Title: ACOT6 Acyl-coenzyme A thioesterase 6 in Homo sapiens

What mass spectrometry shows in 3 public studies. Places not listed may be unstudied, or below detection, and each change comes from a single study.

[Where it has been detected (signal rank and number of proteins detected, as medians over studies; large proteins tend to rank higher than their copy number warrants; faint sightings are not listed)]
  differentiated neurons — #930 of 3200 (1 study)
  neuroepithelial stem cells — #1400 of 3200 (1 study)
  patient-derived tumoroids — #2100 of 6600 (1 study)
  CD4+ T cells — #2700 of 7700 (1 study)

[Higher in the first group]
  60 days of differentiation vs undifferentiated stem cells — human neocortex-derived neuroepithelial stem cell cultures — 2.1-fold (n=3)
  90 days of differentiation vs undifferentiated stem cells — human neocortex-derived neuroepithelial stem cell cultures — 2.6-fold (n=3)
  120 days of differentiation vs undifferentiated stem cells — human neocortex-derived neuroepithelial stem cell cultures — 2.8-fold (n=2)